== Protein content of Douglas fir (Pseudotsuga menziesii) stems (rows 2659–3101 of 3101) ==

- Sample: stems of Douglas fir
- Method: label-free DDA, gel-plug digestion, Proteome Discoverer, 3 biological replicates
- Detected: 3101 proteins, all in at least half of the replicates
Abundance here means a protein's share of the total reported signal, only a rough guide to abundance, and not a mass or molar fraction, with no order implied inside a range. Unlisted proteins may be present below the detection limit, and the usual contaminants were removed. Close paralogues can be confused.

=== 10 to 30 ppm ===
PSME_00000085-RA (DNA polymerase epsilon subunit C); PSME_00000131-RA (ATP-dependent Clp protease ATP-binding subunit clpA homolog CD4B, chloroplastic); PSME_00000424-RA (WD repeat-containing protein 43-like); PSME_00000575-RA (anthranilate synthase alpha subunit 2, chloroplastic isoform X2); PSME_00000589-RA (nuclear-pore anchor isoform X2); PSME_00000598-RA (putative protease Do-like 14); PSME_00000628-RA (Fatty acid hydroxylase superfamily isoform 2); PSME_00000878-RA (Uncharacterized protein isoform 2); PSME_00001027-RA (coiled-coil domain-containing protein 25); PSME_00001066-RA (protein transport protein SEC23); PSME_00001596-RA (PERQ amino acid-rich with GYF domain-containing protein 2, putative isoform 1); PSME_00001635-RA (nucleolar GTP-binding protein, putative); PSME_00002379-RA (protein PAT1 homolog 1-like isoform X1); PSME_00002506-RA (intracellular hyaluronan-binding protein 4 isoform X1); PSME_00003888-RA (ER membrane protein complex subunit 1); PSME_00004165-RA (eukaryotic translation initiation factor 4G-like); PSME_00004225-RA (probable pre-mRNA-splicing factor ATP-dependent RNA helicase); PSME_00004443-RA (UDP-N-acetylglucosamine diphosphorylase 1); PSME_00004498-RA (coatomer subunit beta'-1-like isoform X1); PSME_00004521-RA (protein DCL, chloroplastic-like); PSME_00005109-RA (probable linoleate 9S-lipoxygenase 5); PSME_00005711-RA (not_annotated); PSME_00006331-RA (18.1 kDa class I heat shock protein-like); PSME_00006706-RA (acyl-coenzyme A oxidase 4, peroxisomal); PSME_00006965-RA (Actin-like ATPase superfamily protein isoform 1).
PSME_00007503-RA (ADP-glucose pyrophosphorylase family protein); PSME_00007937-RA (peptidase, putative); PSME_00008217-RA (50S ribosomal protein L21); PSME_00009289-RA (protochlorophyllide reductase); PSME_00009293-RA (histone H1 linker); PSME_00009782-RA (caffeic acid 3-O-methyltransferase); PSME_00010271-RA (laccase-12); PSME_00010306-RA (phosphoenolpyruvate carboxykinase); PSME_00011041-RA; PSME_00011847-RA (Threonine aldolase 1 isoform 5); PSME_00011871-RA (FAD synthase); PSME_00012125-RA (UPF0481 protein At3g47200-like); PSME_00013514-RA (zeatin O-glucosyltransferase-like); PSME_00013768-RA (LIM domain-containing protein WLIM1 isoform X1); PSME_00013834-RA (probable glutamate dehydrogenase 3); PSME_00015755-RA (aldehyde dehydrogenase family 2 member C4 isoform X2); PSME_00017062-RA; PSME_00017326-RA (ATP-sulfurylase 3, chloroplastic); PSME_00018616-RA (endoglucanase 24-like); PSME_00018706-RA (IST1-like protein); PSME_00019001-RA (methionine aminopeptidase 2B-like); PSME_00019729-RA (cytosolic aldehyde dehydrogenase); PSME_00019846-RA (endoribonuclease Dicer homolog 2a-like isoform X5); PSME_00019978-RA (glutathione S-transferase U17-like); PSME_00019984-RA (serine/arginine-rich-splicing factor SR34-like).
PSME_00021855-RA (7-deoxyloganetin glucosyltransferase); PSME_00022177-RA (4-coumarate--CoA ligase 2 isoform X1); PSME_00022329-RA (omega-hydroxypalmitate O-feruloyl transferase); PSME_00022645-RA (probable polygalacturonase); PSME_00024021-RA (eukaryotic translation initiation factor 3 subunit L-like); PSME_00024161-RA (adenosine kinase 2); PSME_00025338-RA (threonine dehydratase biosynthetic, chloroplastic); PSME_00026768-RA (prolyl endopeptidase-like); PSME_00027243-RA (heat shock 22K family protein); PSME_00027295-RA (early nodulin-like protein 2); PSME_00027723-RA (aldehyde dehydrogenase family 3 member H1-like isoform X2); PSME_00027808-RA (3-dehydroquinate synthase, chloroplastic-like); PSME_00029766-RA (GHMP kinase-related family protein); PSME_00030267-RA (ribose-phosphate pyrophosphokinase 1); PSME_00030813-RA (nuclear pore complex protein NUP50A); PSME_00030822-RA (peptide-N4-(N-acetyl-beta-glucosaminyl)asparagine amidase A-like isoform X2); PSME_00032826-RA (nitrilase/nitrile hydratase NIT4A-like protein); PSME_00032976-RA (putative quinone-oxidoreductase homolog, chloroplastic); PSME_00033405-RA (glutamate decarboxylase isoform2); PSME_00034021-RA (NECAP-like protein CG9132); PSME_00034134-RA (replication factor C subunit 2 isoform X2); PSME_00034743-RA (AP-4 complex subunit mu, partial); PSME_00034854-RA (dihydroflavonol-4-reductase-like); PSME_00034982-RA (probable protein kinase At2g41970); PSME_00034983-RA (probable protein kinase At2g41970).
PSME_00037712-RA (Tetratricopeptide repeat protein 1); PSME_00038464-RA (ER membrane protein complex subunit 8/9 homolog); PSME_00038982-RA (pyrophosphate-energized vacuolar membrane proton pump-like); PSME_00039273-RA (glutathione S-transferase F10-like); PSME_00040617-RA (protein fluG isoform X3); PSME_00040985-RA (stress-related protein); PSME_00041217-RA (pumilio homolog 2-like); PSME_00042009-RA (beta-D-xylosidase 4); PSME_00042139-RA (Uncharacterized protein isoform 1); PSME_00043118-RA (not_annotated); PSME_00045097-RA (glucan endo-1,3-beta-glucosidase 3 isoform X2); PSME_00045239-RA (pathogen-related protein); PSME_00045999-RA (epoxide hydrolase 4-like isoform X2); PSME_00047154-RA (not_annotated); PSME_00048240-RA (cytochrome P450 71A1-like); PSME_00051512-RA (coatomer subunit alpha-1); PSME_00054408-RA (DNA-directed RNA polymerases IV and V subunit 2-like); PSME_00055932-RA (poly(rC)-binding protein 1-like).

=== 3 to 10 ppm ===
PSME_00000157-RA (UDP-glucuronate 4-epimerase 3); PSME_00000179-RA (ADP-ribosylation factor GTPase-activating protein AGD7); PSME_00000217-RA (rab family GTPase); PSME_00000378-RA (calponin homology domain-containing protein DDB_G0272472); PSME_00000876-RA (Hematological and neurological expressed 1-like protein); PSME_00000925-RA (L-ascorbate oxidase homolog isoform X1); PSME_00001062-RA (aspartate carbamoyltransferase, chloroplastic); PSME_00001110-RA (DAG protein, chloroplastic-like); PSME_00001208-RA (xyloglucan endotransglucosylase/hydrolase protein 9); PSME_00001319-RA (Raffinose synthase family protein isoform 3); PSME_00001372-RA (heterogeneous nuclear ribonucleoprotein 1-like); PSME_00001472-RA (Uncharacterized protein isoform 1); PSME_00001632-RA (exocyst complex component EXO70A1); PSME_00001643-RA (prosaposin-like isoform X1); PSME_00001669-RA (cysteine-type peptidase, putative); PSME_00002052-RA (Polymerase/histidinol phosphatase-like); PSME_00002229-RA (60S ribosomal protein L13a-4); PSME_00002244-RA (Localized to the inner membrane of the chloroplast); PSME_00002306-RA (protein GDAP2 homolog); PSME_00002373-RA (transcription elongation factor A protein 1-like); PSME_00002523-RA (V-type proton ATPase subunit a3); PSME_00002570-RA (transcription factor BTF3 homolog 4); PSME_00002631-RA (E3 ubiquitin-protein ligase UPL3-like); PSME_00002654-RA (probable inositol oxygenase); PSME_00002662-RA (60S ribosomal export protein NMD3); PSME_00002755-RA (ras-related protein RABA5a-like); PSME_00002806-RA (protein MSP1-like); PSME_00002894-RA (symplekin); PSME_00002959-RA (Desiccation-related protein PCC13-62); PSME_00003012-RA (ABC transporter C family member 2).
PSME_00003132-RA (stem-specific protein TSJT1); PSME_00003288-RA (CCR4-NOT transcription complex subunit 1-like); PSME_00003390-RA (catalase isozyme 1-like); PSME_00003885-RA (probable dolichyl-diphosphooligosaccharide--protein glycosyltransferase subunit 3B); PSME_00003890-RA (PUTATIVE TYPE 1 MEMBRANE family protein); PSME_00004036-RA (mannosyl-oligosaccharide 1,2-alpha-mannosidase MNS1 isoform X1); PSME_00004319-RA (probable phenylalanine--tRNA ligase beta subunit); PSME_00004334-RA (dentin sialophosphoprotein-like isoform X4); PSME_00004399-RA (expansin-like B1); PSME_00004639-RA (glycoside hydrolase family 18 protein); PSME_00004895-RA (phosphomethylpyrimidine synthase, chloroplastic isoform X1); PSME_00004917-RA (probable acyl-activating enzyme 18, peroxisomal isoform X1); PSME_00005069-RA (serine/threonine-protein phosphatase 2A 65 kDa regulatory subunit A beta isoform); PSME_00005312-RA (proteinaceous RNase P 1, chloroplastic/mitochondrial-like); PSME_00005358-RA (40S ribosomal protein S24-1-like); PSME_00005380-RA (lysM domain-containing GPI-anchored protein 2-like); PSME_00005427-RA (probable glycerophosphoryl diester phosphodiesterase 2); PSME_00005540-RA (probably inactive leucine-rich repeat receptor-like protein kinase IMK2); PSME_00005581-RA (probable galactinol--sucrose galactosyltransferase 2); PSME_00005678-RA (alpha-galactosidase); PSME_00006308-RA (nuclear cap-binding protein subunit 1); PSME_00006327-RA (3-dehydrosphinganine reductase TSC10A-like); PSME_00006330-RA; PSME_00006399-RA (5'-adenylylsulfate reductase 3, chloroplastic); PSME_00006448-RA (suppressor of mec-8 and unc-52 protein homolog 1-like); PSME_00006579-RA (exportin-1); PSME_00006586-RA (expansin A10); PSME_00006764-RA (short-chain dehydrogenase reductase 2a-like); PSME_00006819-RA (purple acid phosphatase 23); PSME_00007088-RA (probable phosphomevalonate kinase).
PSME_00007228-RA (pumilio homolog 2-like); PSME_00007239-RA (ubiquitin-conjugating enzyme 25, E2-like protein); PSME_00007276-RA (polyribonucleotide nucleotidyltransferase 2, mitochondrial); PSME_00007380-RA (probable adenylate kinase 1, chloroplastic); PSME_00007384-RA (dihydroflavonol-4-reductase-like); PSME_00008080-RA (expansin-B3-like); PSME_00008087-RA (LOW QUALITY PROTEIN: probable alanine--tRNA ligase, chloroplastic); PSME_00008174-RA (ARM repeat superfamily protein isoform 1); PSME_00008229-RA (chaperone protein dnaJ 15-like isoform X2); PSME_00008845-RA (elongation factor 1-gamma 2-like); PSME_00008876-RA ((R,S)-reticuline 7-O-methyltransferase); PSME_00008955-RA (indole-3-acetate O-methyltransferase 1-like); PSME_00009133-RA (ATP-dependent DNA helicase 2 subunit KU80); PSME_00009243-RA (aldehyde dehydrogenase family 3 member F1); PSME_00009636-RA (glutathione S-transferase); PSME_00009817-RA (replication factor C subunit 2); PSME_00010112-RA (protein SUPPRESSOR OF GENE SILENCING 3 homolog); PSME_00010698-RA (flap endonuclease-1, putative); PSME_00010837-RA (vesicle-associated membrane protein 711); PSME_00010917-RA (soluble starch synthase 1, chloroplastic/amyloplastic); PSME_00010930-RA (heat shock protein 70); PSME_00011022-RA (NHP2-like protein 1 isoform X2); PSME_00011170-RA (GDSL esterase/lipase At4g16230); PSME_00011309-RA (putative serine carboxypeptidase-like 23); PSME_00011313-RA (uncharacterized Rho GTPase-activating protein At5g61530 isoform X2); PSME_00011412-RA (dentin sialophosphoprotein-like); PSME_00011509-RA (probable pyridoxal biosynthesis protein PDX1); PSME_00011513-RA (polyadenylate-binding protein 2); PSME_00011738-RA (outer envelope protein 64, mitochondrial); PSME_00011739-RA (outer envelope protein 64, mitochondrial).
PSME_00012184-RA (kinesin-13A); PSME_00012234-RA (vesicle-associated protein 4-1); PSME_00012425-RA (ubiquitin fusion degradation protein 1 homolog isoform X2); PSME_00012578-RA (chorismate mutase 1, chloroplastic); PSME_00012694-RA (bifunctional glutamate/proline--tRNA ligase-like isoform X2); PSME_00012742-RA (probable methyltransferase PMT5 isoform X1); PSME_00012876-RA (hsp70 nucleotide exchange factor FES1 isoform X1); PSME_00013250-RA (heterogeneous nuclear ribonucleoprotein Q isoform X2); PSME_00013351-RA (chaperonin 60 subunit beta 2, chloroplastic isoform X2); PSME_00013522-RA (probable xyloglucan endotransglucosylase/hydrolase protein 23); PSME_00013700-RA (probable receptor-like protein kinase At1g67000 isoform X2); PSME_00013966-RA (Aspartic proteinase Asp1 precursor, putative); PSME_00014217-RA (low-temperature-induced cysteine proteinase); PSME_00014481-RA (kinesin-13A-like); PSME_00014516-RA (zeaxanthin epoxidase, chloroplastic); PSME_00014613-RA (DNA replication licensing factor MCM6); PSME_00014883-RA (YTH domain-containing family protein 2); PSME_00014943-RA (endoglucanase 3-like isoform X1); PSME_00015277-RA (L-arabinokinase); PSME_00015327-RA (coatomer subunit beta'-2); PSME_00015383-RA (GDSL esterase/lipase At1g74460); PSME_00015393-RA (coatomer subunit beta-1); PSME_00015524-RA (RNA-binding family protein); PSME_00015563-RA; PSME_00015567-RA (acid phosphatase survival protein SurE); PSME_00015864-RA (YTH domain-containing family protein 1 isoform X1); PSME_00015903-RA (eukaryotic translation initiation factor 4G); PSME_00016532-RA (probable inactive purple acid phosphatase 1); PSME_00016764-RA (universal stress protein A-like protein); PSME_00016833-RA (probable nucleoredoxin 2 isoform X1).
PSME_00017209-RA (cyclin-dependent kinases regulatory subunit 1); PSME_00017292-RA (3-deoxy-manno-octulosonate cytidylyltransferase, mitochondrial-like); PSME_00017532-RA (actin-related protein 5); PSME_00017673-RA (serine racemase); PSME_00017692-RA (vacuolar-sorting receptor 6); PSME_00017913-RA (acyl-CoA-binding domain-containing protein 4-like isoform X2); PSME_00018188-RA (pyruvate dehydrogenase (acetyl-transferring) kinase, mitochondrial); PSME_00018260-RA (remodeling and spacing factor 1 isoform X1); PSME_00018319-RA (peptidyl-prolyl cis-trans isomerase NIMA-interacting 4); PSME_00018393-RA; PSME_00018453-RA (flowering time control protein FCA-like isoform X5); PSME_00018462-RA (NtPRp27-like protein precursor); PSME_00018806-RA (probable linoleate 9S-lipoxygenase 5 isoform X1); PSME_00019120-RA (BSD domain containing protein); PSME_00019300-RA (WEB family protein At3g02930, chloroplastic); PSME_00019312-RA (PI-PLC X domain-containing protein At5g67130); PSME_00019347-RA (nucleolar phosphoprotein, putative); PSME_00019388-RA (nascent polypeptide-associated complex subunit alpha-like protein 1); PSME_00019626-RA (multicopper oxidase LPR2-like); PSME_00019862-RA (vesicle-associated protein 4-1); PSME_00019910-RA (probable protein arginine N-methyltransferase 3); PSME_00019943-RA (zeaxanthin epoxidase, chloroplastic); PSME_00019961-RA (Stearoy-ACP desaturase); PSME_00020082-RA (protein MTL1-like); PSME_00020165-RA (SCY1-like protein 2); PSME_00020650-RA (probable galactinol--sucrose galactosyltransferase 2 isoform X1); PSME_00020693-RA (cell division cycle protein 48 homolog); PSME_00020763-RA (novel plant SNARE 11); PSME_00020973-RA (random slug protein 5-like); PSME_00021154-RA (E3 ubiquitin-protein ligase KEG-like isoform X2).
PSME_00021195-RA (E3 ubiquitin-protein ligase UPL4); PSME_00021338-RA (uninformative); PSME_00021751-RA (putative methyltransferase DDB_G0268948); PSME_00022143-RA (nucleotide binding protein, putative); PSME_00022454-RA; PSME_00023166-RA (branchpoint-bridging protein-like); PSME_00023459-RA (serine carboxypeptidase-like); PSME_00023563-RA (Core-2/I-branching beta-1,6-N-acetylglucosaminyltransferase family protein); PSME_00023615-RA (gamma tubulin); PSME_00023621-RA (microtubule-associated protein TORTIFOLIA1-like); PSME_00023872-RA (sucrose synthase 2); PSME_00023958-RA (homoserine kinase); PSME_00024192-RA (nucleolin 1); PSME_00024380-RA (GEM-like protein 5); PSME_00024503-RA (4-coumarate--CoA ligase-like 10); PSME_00024734-RA (UDP-arabinopyranose mutase 1); PSME_00024827-RA (stress-related protein-like); PSME_00024968-RA (Hematological and neurological expressed 1-like protein); PSME_00025239-RA (protein transport protein SEC23); PSME_00025259-RA (tRNA 2'-phosphotransferase 1); PSME_00025819-RA (dentin sialophosphoprotein-like isoform X3); PSME_00025936-RA (glucose-6-phosphate/phosphate translocator 2, chloroplastic-like); PSME_00026346-RA; PSME_00026579-RA (S-adenosylmethionine synthase 5); PSME_00026854-RA (embryonic protein DC-8 isoform X2); PSME_00026913-RA (Cultured cell, putative isoform 1); PSME_00026931-RA (beta-galactosidase 3 isoform X2); PSME_00026983-RA (vacuolar-sorting receptor 1-like); PSME_00027058-RA (extensin-2-like); PSME_00027085-RA (double-stranded RNA-binding protein 1-like).
PSME_00027127-RA (RNA-binding protein 47-like); PSME_00027179-RA (heterogeneous nuclear ribonucleoprotein A1, A2/B1 homolog); PSME_00027325-RA (alanine--tRNA ligase-like); PSME_00027373-RA (subtilisin-like protease SDD1-like); PSME_00027374-RA (subtilisin-like protease SBT2.4); PSME_00027399-RA (ketol-acid reductoisomerase, chloroplast precursor, putative); PSME_00027527-RA (protein NETWORKED 1A); PSME_00027753-RA (dihydroorotase, mitochondrial-like isoform X1); PSME_00027902-RA; PSME_00028086-RA (RNA-binding protein 39); PSME_00028350-RA (protein TIC 100); PSME_00028415-RA (translational activator GCN1); PSME_00028770-RA (probable methyltransferase PMT26); PSME_00028912-RA (serine carboxypeptidase-like 45); PSME_00029109-RA (protein HOTHEAD-like); PSME_00029181-RA (retinol dehydrogenase 12-like isoform X1); PSME_00029479-RA (nephrocystin-3); PSME_00029523-RA (tyrosyl-DNA phosphodiesterase 2-like isoformX1); PSME_00029654-RA (Calcium-dependent phosphotriesterase superfamily protein); PSME_00029685-RA (endoplasmic oxidoreductin-2-like isoform X1); PSME_00029989-RA (pectinesterase 31); PSME_00030178-RA (uridine-cytidine kinase C); PSME_00030323-RA (protein notum homolog isoform X1); PSME_00030532-RA (long chain acyl-CoA synthetase 1 isoform X1); PSME_00030653-RA (not_annotated); PSME_00030740-RA (D-isomer specific 2-hydroxyacid dehydrogenase family protein isoform 2); PSME_00030745-RA (geraniol 8-hydroxylase); PSME_00030829-RA (indole-3-acetic acid-amido synthetase GH3.6); PSME_00031065-RA (UDP-glycosyltransferase 74F1-like); PSME_00031100-RA (cyclic phosphodiesterase).
PSME_00031431-RA (U3 small nucleolar RNA-associated protein 18 homolog); PSME_00032151-RA (probable calcium-binding protein CML50); PSME_00032160-RA (rab proteins geranylgeranyltransferase component A 2 isoform X1); PSME_00032161-RA (rab proteins geranylgeranyltransferase component A 1 isoform X2); PSME_00032338-RA (aldehyde dehydrogenase family 3 member H1-like); PSME_00032499-RA (CCR4-NOT transcription complex subunit 1-like isoform X3); PSME_00032646-RA (serine/threonine-protein kinase 24 isoform X2); PSME_00032714-RA (Fatty acid amide hydrolase); PSME_00032764-RA (glutathione S-transferase U17); PSME_00033199-RA (Peroxidase 12); PSME_00033320-RA (glycine-rich RNA-binding protein 6, mitochondrial); PSME_00033328-RA (BSD domain-containing protein 1-like); PSME_00033735-RA (serine carboxypeptidase-like 27); PSME_00033818-RA (monocopper oxidase-like protein SKU5); PSME_00034306-RA (yth domain-containing protein, putative); PSME_00034362-RA (probable histone H2A.5); PSME_00034908-RA (probable methyltransferase PMT26); PSME_00035192-RA (GPN-loop GTPase 1 homolog isoform X2); PSME_00035376-RA (microtubule-associated protein RP/EB family member 1B-like); PSME_00035477-RA (2-methylene-furan-3-one reductase-like); PSME_00035579-RA (probable linoleate 9S-lipoxygenase 5); PSME_00035795-RA (phosphate metabolism protein 8-like); PSME_00035817-RA (ras GTPase-activating protein-binding protein 1); PSME_00036143-RA (eukaryotic translation initiation factor 2 subunit 3-like); PSME_00036265-RA (UDP-glycosyltransferase 72B1-like); PSME_00036543-RA (leucine-rich repeat receptor-like protein kinase TDR isoform X1); PSME_00036688-RA; PSME_00036875-RA (AP-1 complex subunit gamma-2); PSME_00036909-RA (protein EXORDIUM-like 1); PSME_00036920-RA (nucleolar protein 56-like).
PSME_00037349-RA (spartin-like); PSME_00037400-RA (adenylosuccinate lyase-like); PSME_00037418-RA (mavicyanin); PSME_00037603-RA (probable ADP-ribosylation factor GTPase-activating protein AGD8); PSME_00037845-RA (leucoanthocyanidin dioxygenase); PSME_00037866-RA (adipocyte plasma membrane-associated protein-like); PSME_00038053-RA (magnesium-chelatase subunit ChlH, chloroplastic-like); PSME_00038196-RA (fibrous sheath CABYR-binding protein-like isoform X2); PSME_00038214-RA (ankyrin repeat domain-containing protein, chloroplastic); PSME_00038375-RA (receptor-like protein kinase THESEUS 1); PSME_00038438-RA (zeatin O-glucosyltransferase-like); PSME_00038507-RA (BON1-associated protein 2); PSME_00038701-RA (farnesyl pyrophosphate synthase 1-like); PSME_00040095-RA (long-chain-alcohol oxidase FAO4A-like); PSME_00040254-RA (1-aminocyclopropane-1-carboxylate oxidase); PSME_00040484-RA (nucleolar protein 56-like); PSME_00040688-RA (serine/arginine-rich splicing factor RSZ22A-like isoform X1); PSME_00041112-RA (Glycerol-3-phosphate acyltransferase 6); PSME_00041450-RA (UDP-glycosyltransferase 74F2-like); PSME_00041607-RA (Uncharacterized protein TCM_039969); PSME_00041937-RA (UDP-glycosyltransferase 74E1); PSME_00042086-RA (proton pump-interactor 1); PSME_00042476-RA (fibrous sheath CABYR-binding protein-like isoform X2); PSME_00042852-RA (thymidylate kinase isoform X2); PSME_00043045-RA (12-oxophytodienoate reductase 2-like isoform X1); PSME_00043204-RA (aspartic proteinase nepenthesin-1); PSME_00043205-RA (piriformospora indica-insensitive protein 2); PSME_00043821-RA (geranylgeranyl transferase type-2 subunit alpha); PSME_00043925-RA (zeatin O-glucosyltransferase); PSME_00044099-RA (RNA-binding protein PNO1).
PSME_00044558-RA (chromo domain-containing protein LHP1); PSME_00044760-RA (protein LSM12 homolog A-like); PSME_00045104-RA (synaptotagmin-2); PSME_00045455-RA (not_annotated); PSME_00045496-RA (3-oxo-Delta(4,5)-steroid 5-beta-reductase); PSME_00045612-RA (ABC transporter F family member 4-like); PSME_00046222-RA (DEAD-box ATP-dependent RNA helicase 24-like); PSME_00046523-RA (probable protein phosphatase 2C 44); PSME_00047660-RA (hyoscyamine 6-dioxygenase-like); PSME_00048325-RA (uninformative); PSME_00048393-RA (tRNA pseudouridine synthase A, mitochondrial-like); PSME_00048429-RA (magnesium-protoporphyrin IX monomethyl ester); PSME_00048638-RA (peroxidase 5-like); PSME_00048747-RA (putative methyltransferase DDB_G0268948); PSME_00048830-RA (30S ribosomal protein S13, chloroplastic-like); PSME_00048930-RA (21 kDa protein); PSME_00049020-RA (prolyl endopeptidase-like); PSME_00049316-RA (LOW QUALITY PROTEIN: early nodulin-like protein 2); PSME_00049325-RA (protein SRG1-like); PSME_00049802-RA (UDP-glycosyltransferase 92A1); PSME_00049805-RA; PSME_00050277-RA (Peptidyl-prolyl cis-trans isomerase Pin1); PSME_00050770-RA (caffeic acid 3-O-methyltransferase); PSME_00051095-RA (UDP-glucosyl transferase 73C3); PSME_00051561-RA (trehalose phosphate synthase); PSME_00051840-RA (UF642 l-GalL-responsive protein 1); PSME_00051954-RA (galactose oxidase-like); PSME_00052271-RA (7-deoxyloganetin glucosyltransferase-like); PSME_00052508-RA (protein PSP2); PSME_00052789-RA ((RS)-norcoclaurine 6-O-methyltransferase).
PSME_00053481-RA (major allergen Pru ar 1); PSME_00054997-RA (BAHD acyltransferase DCR); PSME_00055611-RA (delta(24)-sterol reductase); PSME_00055764-RA (probable splicing factor 3A subunit 1); PSME_00056043-RA (BAHD acyltransferase DCR); PSME_00056175-RA (translocase of chloroplast 120, chloroplastic-like isoform X1); PSME_00056531-RA (probable acetyltransferase NATA1-like); PSME_00056534-RA (aspartic proteinase nepenthesin-2-like); PSME_00056585-RA (probable indole-3-acetic acid-amido synthetase GH3.5).

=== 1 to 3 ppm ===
PSME_00000557-RA (vacuolar-processing enzyme); PSME_00001826-RA (GMP synthase); PSME_00002159-RA (uninformative); PSME_00002208-RA (lipoxygenase isoform X1); PSME_00002211-RA (cyanogenic beta-glucosidase-like isoform X1); PSME_00002437-RA (protein decapping 5 isoform X1); PSME_00005486-RA (E3 UFM1-protein ligase 1 homolog isoform X2); PSME_00006707-RA (AP-2 complex subunit mu); PSME_00006949-RA (translational activator GCN1-like isoform X1).
PSME_00007553-RA (GTP-binding protein YPTM2); PSME_00009029-RA (kinesin-like protein KCA2 isoform X1); PSME_00010153-RA; PSME_00011285-RA (LOW QUALITY PROTEIN: elongation factor Tu GTP-binding domain-containing protein 1); PSME_00011787-RA (YTH domain-containing family protein 2); PSME_00011927-RA (probable methyltransferase PMT9 isoform X1); PSME_00012432-RA (LOW QUALITY PROTEIN: late embryogenesis abundant protein D-34); PSME_00013760-RA (chalcone synthase 1); PSME_00013812-RA (DNA-directed RNA polymerase V subunit 1-like).
PSME_00018255-RA (oleoyl-acyl carrier protein thioesterase 2, chloroplastic); PSME_00019788-RA (expansin-B16-like); PSME_00020574-RA (fasciclin-like arabinogalactan protein 4); PSME_00020679-RA (glutamate--tRNA ligase, cytoplasmic); PSME_00021898-RA (beta-D-xylosidase 4-like); PSME_00023406-RA (protein STRICTOSIDINE SYNTHASE-LIKE 6); PSME_00024386-RA (E3 ubiquitin-protein ligase ORTHRUS 2 isoform X1); PSME_00025131-RA (uncharacterized acetyltransferase At3g50280-like); PSME_00026618-RA (6,7-dimethyl-8-ribityllumazine synthase).
PSME_00027043-RA (glucan endo-1,3-beta-glucosidase 3 isoform X2); PSME_00030070-RA (beta-glucosidase 12-like isoform X2); PSME_00031310-RA (Putative pterin-4-alpha-carbinolamine dehydratase); PSME_00033196-RA (acyl-coenzyme A oxidase 4, peroxisomal); PSME_00035274-RA (serine carboxypeptidase 1); PSME_00035587-RA (LOW QUALITY PROTEIN: nudix hydrolase 3); PSME_00037720-RA (peroxidase 12-like); PSME_00041032-RA (cell division protein FtsZ homolog 2-2, chloroplastic); PSME_00044802-RA (not_annotated).
PSME_00047559-RA (cationic peroxidase 1-like); PSME_00051407-RA ((RS)-norcoclaurine 6-O-methyltransferase); PSME_00054486-RA (glutathione S-transferase U17); PSME_00055362-RA (glutathione S-transferase U17-like).

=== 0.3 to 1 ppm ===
PSME_00004321-RA (probable phenylalanine--tRNA ligase beta subunit).